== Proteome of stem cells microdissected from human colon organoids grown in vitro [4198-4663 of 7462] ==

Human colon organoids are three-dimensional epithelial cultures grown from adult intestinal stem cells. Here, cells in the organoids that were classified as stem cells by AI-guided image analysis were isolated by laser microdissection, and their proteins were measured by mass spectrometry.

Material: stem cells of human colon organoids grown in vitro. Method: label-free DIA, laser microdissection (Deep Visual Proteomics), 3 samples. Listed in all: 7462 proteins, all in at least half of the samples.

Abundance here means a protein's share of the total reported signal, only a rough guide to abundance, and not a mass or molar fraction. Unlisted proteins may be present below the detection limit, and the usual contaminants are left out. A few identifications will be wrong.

NKIRAS2: 24 ppm; NSMCE2: 24 ppm; ENTPD5: 24 ppm; PYGM: 24 ppm; NGDN: 24 ppm; GNL3L: 24 ppm; ELP4: 24 ppm; FECH: 24 ppm; AGO1: 24 ppm; SIL1: 24 ppm; ADGRG6: 24 ppm; HS1BP3: 24 ppm; PLEKHA1: 24 ppm; AKAP13: 24 ppm; ADAP1: 24 ppm; RAC3: 24 ppm.
APOBR: 24 ppm; GLB1L2: 24 ppm; PCSK9: 24 ppm; RUSF1: 24 ppm; SNAPIN: 24 ppm; CPVL: 24 ppm; RNF2: 24 ppm; JPH1: 24 ppm; ACOX3: 24 ppm; PTPN2: 24 ppm; MORF4L1: 24 ppm; ZFP91: 24 ppm; LGALS9C: 24 ppm; DEF6: 24 ppm; CHTF18: 24 ppm; NDUFA11: 24 ppm.
VPS37A: 24 ppm; UTP15: 24 ppm; PPP4R2: 24 ppm; FCSK: 23 ppm; SLMAP: 23 ppm; RHPN2: 23 ppm; SHOC2: 23 ppm; PTPRA: 23 ppm; WAC: 23 ppm; ARHGEF18: 23 ppm; OARD1: 23 ppm; WDR81: 23 ppm; SLC4A4: 23 ppm; RB1: 23 ppm; TBC1D22A: 23 ppm; ASDURF: 23 ppm.
ARHGEF5: 23 ppm; NEDD1: 23 ppm; KIF4A: 23 ppm; CYFIP2: 23 ppm; CMSS1: 23 ppm; EIF2D: 23 ppm; UNK: 23 ppm; SCIN: 23 ppm; SNRNP27: 23 ppm; AUP1: 23 ppm; MKRN2: 23 ppm; EMC6: 23 ppm; BABAM1: 23 ppm; VPS45: 23 ppm; MFN2: 23 ppm; NTMT1: 23 ppm.
LRCH1: 23 ppm; DDX10: 23 ppm; NKAP: 23 ppm; TEP1: 23 ppm; HSCB: 23 ppm; LMAN2L: 23 ppm; TRIM33: 23 ppm; TMC6: 23 ppm; ASRGL1: 23 ppm; MPC2: 23 ppm; WDR5: 23 ppm; ENOPH1: 23 ppm; MMP14: 23 ppm; FAM210A: 23 ppm; MSH3: 23 ppm; HIF1AN: 23 ppm.
WARS2: 23 ppm; PLSCR1: 23 ppm; KLK1: 23 ppm; NAGLU: 23 ppm; TNIP1: 23 ppm; PLCD1: 23 ppm; C1orf122: 23 ppm; SMYD5: 23 ppm; THG1L: 23 ppm; UBE2A: 23 ppm; EPB41L4B: 23 ppm; KIF11: 23 ppm; MRPL55: 23 ppm; AASS: 23 ppm; WDR89: 23 ppm; PRKCD: 23 ppm.
MFF: 23 ppm; SDSL: 23 ppm; RABEP1: 23 ppm; SLC27A3: 23 ppm; LPCAT4: 23 ppm; GPATCH4: 23 ppm; INTS14: 23 ppm; CP: 23 ppm; AOC1: 23 ppm; PBK: 23 ppm; SYNJ2: 23 ppm; MFSD10: 23 ppm; ZFYVE16: 23 ppm; NENF: 23 ppm; MIOS: 23 ppm; DDX31: 23 ppm.
ISCA2: 23 ppm; MRPS21: 23 ppm; ANKMY2: 23 ppm; ITSN1: 23 ppm; QSOX2: 23 ppm; ERC1: 23 ppm; MAN1A2: 23 ppm; CDC42EP4: 23 ppm; BCR: 23 ppm; NUDT9: 23 ppm; JUND: 23 ppm; GSK3A: 23 ppm; OGFOD3: 23 ppm; CNNM2: 23 ppm; SPG21: 23 ppm; WDR13: 23 ppm.
ODR4: 23 ppm; WDR44: 23 ppm; FHIP2A: 23 ppm; IGSF8: 23 ppm; FAM234A: 23 ppm; SLC27A1: 23 ppm; ARHGAP5: 23 ppm; ABCB8: 23 ppm; DENND2D: 23 ppm; CST4: 22 ppm; TRAPPC2L: 22 ppm; RPF1: 22 ppm; NME6: 22 ppm; ACYP1: 22 ppm; METTL15: 22 ppm; HECTD1: 22 ppm.
MOB2: 22 ppm; HDHD2: 22 ppm; YJU2: 22 ppm; KEAP1: 22 ppm; ADO: 22 ppm; MMP15: 22 ppm; NPC1: 22 ppm; ERN2: 22 ppm; IFIH1: 22 ppm; ESS2: 22 ppm; TTC7B: 22 ppm; ATP9A: 22 ppm; NDE1: 22 ppm; PEX11B: 22 ppm; NIPSNAP3A: 22 ppm; ESF1: 22 ppm.
PNPLA6: 22 ppm; GOLGA1: 22 ppm; PLEKHG3: 22 ppm; YAE1: 22 ppm; MED23: 22 ppm; SEMG2: 22 ppm; LRIG1: 22 ppm; SUGP1: 22 ppm; TINAGL1: 22 ppm; C2orf49: 22 ppm; DIMT1: 22 ppm; TGOLN2: 22 ppm; GJB3: 22 ppm; ARAF: 22 ppm; ANLN: 22 ppm; AGPAT1: 22 ppm.
SPTY2D1: 22 ppm; DHODH: 22 ppm; METTL17: 22 ppm; UTP25: 22 ppm; AFG2B: 22 ppm; MGLL: 22 ppm; RFX1: 22 ppm; RIOX2: 22 ppm; PCF11: 22 ppm; STRN3: 22 ppm; FAM133B: 22 ppm; RBPMS: 22 ppm; SNF8: 22 ppm; SPATA20: 22 ppm; RBM45: 22 ppm; MRPS14: 22 ppm.
NAT1: 22 ppm; MTR: 22 ppm; TRIM24: 22 ppm; HSD11B2: 22 ppm; KIF20A: 22 ppm; BLOC1S4: 22 ppm; BORCS6: 22 ppm; INTS8: 22 ppm; GSKIP: 22 ppm; PTDSS1: 22 ppm; ZZEF1: 22 ppm; MANSC1: 22 ppm; PHKA2: 22 ppm; FCGRT: 22 ppm; GALC: 22 ppm; WIZ: 22 ppm.
MGAT4B: 22 ppm; CCDC150: 22 ppm; ATE1: 22 ppm; EXD2: 22 ppm; ARAP1: 22 ppm; MED6: 22 ppm; CAMLG: 22 ppm; ARHGAP35: 22 ppm; UPF3B: 22 ppm; C1orf198: 22 ppm; RUFY2: 22 ppm; LDB1: 22 ppm; MTARC2: 22 ppm; RPUSD3: 22 ppm; HAUS8: 22 ppm; FOXJ3: 22 ppm.
PTPN12: 22 ppm; LONP2: 22 ppm; PLCG1: 22 ppm; REL: 22 ppm; TRABD: 22 ppm; LEG1: 22 ppm, seen in 2 of 3; LSM5: 22 ppm; GATD1: 22 ppm; METTL13: 22 ppm; LPCAT1: 22 ppm; GAL3ST2: 22 ppm; CSPG4: 22 ppm, seen in 2 of 3; CNOT11: 22 ppm; THAP11: 22 ppm; MAN2C1: 22 ppm; GRHL2: 22 ppm.
TVP23C: 22 ppm; CHD8: 22 ppm; DTX3L: 22 ppm; STX3: 22 ppm; SHARPIN: 22 ppm; PNPLA4: 22 ppm; RFX3: 22 ppm; TRIO: 22 ppm; EIF4E2: 22 ppm; FGD4: 22 ppm; UGGT2: 22 ppm; UBAC1: 22 ppm; RAC2: 22 ppm; TANK: 21 ppm; ORC3: 21 ppm; DNAAF2: 21 ppm.
GINS2: 21 ppm; OTUD6B: 21 ppm; RBFA: 21 ppm; BAG1: 21 ppm; RFC1: 21 ppm; CFAP91: 21 ppm; SMIM20: 21 ppm; OSBPL3: 21 ppm; EXOC6: 21 ppm; HPS6: 21 ppm; EP400: 21 ppm; FUNDC2: 21 ppm; IHH: 21 ppm; DHRS3: 21 ppm; TAB1: 21 ppm; POP4: 21 ppm.
NPC2: 21 ppm; MIEN1: 21 ppm; UGT2A3: 21 ppm; EXOC6B: 21 ppm; HAUS6: 21 ppm; FPGT: 21 ppm; ACAP2: 21 ppm; DOCK6: 21 ppm; MINPP1: 21 ppm; BCL2L14: 21 ppm; KDSR: 21 ppm; ZNF318: 21 ppm; LLGL1: 21 ppm; SPC24: 21 ppm; COL4A1: 21 ppm; TNPO2: 21 ppm.
VPS37C: 21 ppm; WDR74: 21 ppm; KIFC1: 21 ppm; IPO11: 21 ppm; CDK4: 21 ppm; MOCS3: 21 ppm; CNTRL: 21 ppm; RIPK1: 21 ppm; VMP1: 21 ppm; PPP1R3G: 21 ppm; FMNL2: 21 ppm; FYTTD1: 21 ppm; UBR3: 21 ppm; PPOX: 21 ppm; TRAPPC9: 21 ppm; PLK1: 21 ppm.
TXLNG: 21 ppm; PPP1R13B: 21 ppm; PPP1R9B: 21 ppm; DOHH: 21 ppm; MYLK: 21 ppm; POM121C: 21 ppm; TMEM63B: 21 ppm; LGALS8: 21 ppm; GMIP: 21 ppm; MYEF2: 21 ppm; ARL5B: 21 ppm; CDC23: 21 ppm; CHD1: 21 ppm; TBXAS1: 21 ppm; SIPA1L3: 21 ppm; NCKIPSD: 21 ppm.
HABP4: 21 ppm; COMMD5: 21 ppm; RWDD4: 21 ppm; SIRPA: 21 ppm, seen in 2 of 3; UBFD1: 21 ppm; ZMYND8: 21 ppm; MAPKAPK3: 21 ppm; STXBP1: 21 ppm; TCEAL4: 21 ppm; GTF2A1: 21 ppm; KDM4B: 21 ppm; DNAJC1: 21 ppm; EPHA1: 21 ppm; CEP170: 21 ppm; NUBP2: 21 ppm; UBE2S: 21 ppm.
CIAO2A: 21 ppm; RIF1: 21 ppm; MAN1B1: 21 ppm; UBR1: 21 ppm; QPCT: 21 ppm; POFUT1: 21 ppm; FRG1: 21 ppm; SERPINA3: 21 ppm; FAM98C: 21 ppm; STK38: 21 ppm; MAP1B: 21 ppm; PEX1: 21 ppm; LRRC41: 21 ppm; H2BC1: 21 ppm; PIK3R4: 21 ppm; CARNMT1: 21 ppm.
SAAL1: 21 ppm; EP300: 21 ppm; CEP170B: 21 ppm; GPN1: 21 ppm; RAI1: 21 ppm; HPF1: 21 ppm; MKKS: 21 ppm; PPRC1: 21 ppm; ARVCF: 21 ppm; TRADD: 21 ppm; REXO4: 21 ppm; ANO6: 21 ppm; BIN3: 21 ppm; PIGO: 21 ppm; TTC9C: 21 ppm; CLCN3: 21 ppm.
UTP11: 21 ppm; SFSWAP: 21 ppm; VIPAS39: 21 ppm; PNO1: 21 ppm; MORC2: 21 ppm; SMG7: 21 ppm; TMEM51: 20 ppm; ANKS1A: 20 ppm; CRYZL1: 20 ppm; ARFGEF3: 20 ppm; ATP6V0D2: 20 ppm; RMC1: 20 ppm; LDAF1: 20 ppm; VGLL4: 20 ppm; TMEM179B: 20 ppm; CCDC9B: 20 ppm.
MPHOSPH8: 20 ppm; MIER1: 20 ppm; BAZ2A: 20 ppm; INTS12: 20 ppm; PEX6: 20 ppm; EXOSC1: 20 ppm; NXN: 20 ppm; PPP1R11: 20 ppm; ARHGEF11: 20 ppm; GLB1: 20 ppm; MLYCD: 20 ppm; KCNN4: 20 ppm; ZKSCAN1: 20 ppm; TGS1: 20 ppm; SP3: 20 ppm; TRIM29: 20 ppm.
C2CD5: 20 ppm; XRN1: 20 ppm; POLR3E: 20 ppm; PCTP: 20 ppm; TIMMDC1: 20 ppm; MT-ND4: 20 ppm; PRORP: 20 ppm; STING1: 20 ppm; TPX2: 20 ppm; RSRC1: 20 ppm; CMTM6: 20 ppm; ARID4A: 20 ppm; NDUFA1: 20 ppm; PCYOX1L: 20 ppm; CASP8: 20 ppm; TMPRSS4: 20 ppm.
TRRAP: 20 ppm; PANK4: 20 ppm; ALG11: 20 ppm; FRMD8: 20 ppm; EHBP1: 20 ppm; FOXK2: 20 ppm; ATRX: 20 ppm; NOL12: 20 ppm; ATP2B4: 20 ppm; GMEB2: 20 ppm; BLOC1S6: 20 ppm; RRP7A: 20 ppm; SURF1: 20 ppm; VTI1A: 20 ppm; DIS3L2: 20 ppm; MED18: 20 ppm.
UFSP2: 20 ppm; KRI1: 20 ppm; ENPP3: 20 ppm; RARS2: 20 ppm; ARHGAP32: 20 ppm; PIK3AP1: 20 ppm; RAB43: 20 ppm; PRUNE2: 20 ppm; PRPF39: 20 ppm; FAM111B: 20 ppm; CDC42BPG: 20 ppm; PHLDA1: 20 ppm; PDRG1: 20 ppm; TMEM70: 20 ppm; TMTC3: 20 ppm; CA2: 20 ppm.
ABCB7: 20 ppm; ALG13: 20 ppm; UBQLN4: 20 ppm; PDPR: 20 ppm; ARSA: 20 ppm, seen in 2 of 3; POLR1B: 20 ppm; EML3: 20 ppm; PAXBP1: 20 ppm; XRCC4: 20 ppm; TEAD1: 20 ppm; FMOD: 20 ppm; RRM2B: 20 ppm; MYO15B: 20 ppm; SPRYD3: 20 ppm; CDC42EP1: 20 ppm; ADH6: 20 ppm.
USP19: 20 ppm; SYNPO: 20 ppm.